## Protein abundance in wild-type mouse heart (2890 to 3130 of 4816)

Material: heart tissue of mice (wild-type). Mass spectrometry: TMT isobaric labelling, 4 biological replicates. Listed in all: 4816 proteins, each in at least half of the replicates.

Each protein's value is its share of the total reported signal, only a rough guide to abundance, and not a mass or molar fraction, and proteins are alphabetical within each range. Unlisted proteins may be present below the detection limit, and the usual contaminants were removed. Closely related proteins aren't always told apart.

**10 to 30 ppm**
Abcf3
Acy3
Adam10
Afdn
Akap6
Asb2
Atg5
Atp2b4
Atp8a1
Bri3bp
C1qtnf9
Calb1
Cd38
Celf1
Cirbp
COA4
Cox14
Cpn1
Cpq
Csdc2
Ctsa
Ddt
Dnajc25
Dpm1
Ehhadh
Eif2b1
Eif2b4
Elac2
Elmo1
Exoc4
Exoc7
F10
Faf2
Fbxo22
Fgl2
Fhl3
Fnbp1
Gbf1
Glrx5
Gpat3
Grwd1
Hcfc1
Kank3
Kif1c
Kpna1
Lgals3bp
Mag
Map2k3
Mob2
Mrpl58
Mrps14
Mrps24
Mto1
Myh8
Nfia
Niban2
Nsun2
Nt5c
Nt5e
Nup58
Parp3
Pars2
Pef1
Pi4ka
Pisd
Ppip5k2
Ppp2cb
Pqbp1
Pter
Q91WD4 UPF0415 protein C7orf25 homolog
Raph1
Rasip1
Rnf214
Sdhaf4
Selenoo
Slc25a51
Smarce1
Sqstm1
Stk38
Supt5h
Tamm41
Tbl1x
Tceal3/Tceal5
Tmed5
Tomm34
Tsnax
Ube2b
Usp24
Vps33b
Ybx3
Zbtb8os

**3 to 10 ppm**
Aars2
Actr3b
Alas1
Alcam
Alox12
Angel2
App
Arrb1
Azgp1
Baiap2
Bcat1
Bles03
Bst2
Cadps
Camk2b
Cd200
Cfd
Cfdp1
Chid1
Chmp1a
Coa5
Col4a1
Commd6
Ctnnal1
Ctsc
Ctsl
Ctsz
Dhrs7c
Dnajc1
Egln1
Eif4e2
Eif6
Emilin2
Enpep
Epn2
Esyt2
Exoc8
Exosc7
Fuca2
Galk2
Gcat
Gfus
Gnpda2
Gns
Golgb1
Gphn
Gpihbp1
Guk1
Hs1bp3
Hsbp1
Htatsf1
Ifi211
Ifi35
Ighv6-6
Igkv1-110
Igkv17-127
Iglv1
Ik
Il1rap
Insr
Isca1
Isoc2b
Isy1
Kifbp
Klhl40
Kpna6
Lamtor1
Lgals9
Lgi1
Lonp2
Lpp
Man2b1
Map1s
Mark3
Metap1d
Mfap5
Mia2
Mlst8
Mocs1
Mrpl30
Mrps12
Mrps21
Msh6
Mta2
Mthfd2l
Mtpap
Mtus1
Mul1
Naa20
Naprt
Nbea
Ngly1
Ngp
Nrcam
Nsun4
Nucb2
Nup205
P4ha2
Pak1
Phkb
Phyhd1
Pithd1
Pitpnb
Pkn1
Pla2g12a
Pnpo
Poglut1
Ppp1r13l
Prpf6
Ptgfrn
Pym1
Rbm8a
Rbmx
Rcc2
Relch
Rhoc
Rnf181
Rnf220
S100a8
Saa4
Serac1
Serf2
Serpind1
Setd7
Slc14a1
Slc1a2
Slc25a24
Slc25a40
Smtn
Snw1
Steap4
Strn4
Stx1a
Surf4
Swap70
Tafazzin
Tbcd
Tbce
Thnsl2
Tigar
Tnpo3
Trappc12
Trappc13
Trappc6b
Trim3
Trim63
Tubg1/Tubg2
Uba6
Ube2i
Zpr1